**Frontal cortex metabolites in C9orf72 BAC transgenic versus wild-type mice**

Mice carrying a BAC transgene with the full human C9orf72 gene and a GGGGCC repeat expansion were compared with wild-type littermates. Both groups received saline injections twice weekly for six weeks. The repeat expansion causes ALS and frontotemporal dementia in people, and carriers show reduced brain glucose use even before symptoms. Polar metabolites from frontal cortex were measured by targeted hydrophilic-interaction LC-MS.

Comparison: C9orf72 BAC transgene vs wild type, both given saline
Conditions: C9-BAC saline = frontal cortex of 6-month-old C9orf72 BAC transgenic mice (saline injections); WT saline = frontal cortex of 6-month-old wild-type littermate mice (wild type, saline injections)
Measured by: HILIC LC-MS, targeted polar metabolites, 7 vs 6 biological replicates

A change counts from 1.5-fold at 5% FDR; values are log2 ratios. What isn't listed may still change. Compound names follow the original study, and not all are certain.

Of 170 compounds compared, 1 was higher and 5 lower in “C9-BAC saline” than in “WT saline”.

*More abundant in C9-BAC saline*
Isoleucine: +0.6, 7/7 agree.

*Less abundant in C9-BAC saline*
ATP: -0.9, 7/7 agree; Glucose 6-phosphate: -0.8, 7/7 agree; NADP+: -0.8, 7/7 agree; GDP: -0.7, 7/7 agree; NAD+: -0.6, 7/7 agree.

Most of the lower metabolites belong to energy and redox metabolism: ATP, glucose 6-phosphate, NAD+ and NADP+, along with GDP. Isoleucine is higher. The transgenic mice were without symptoms at this age.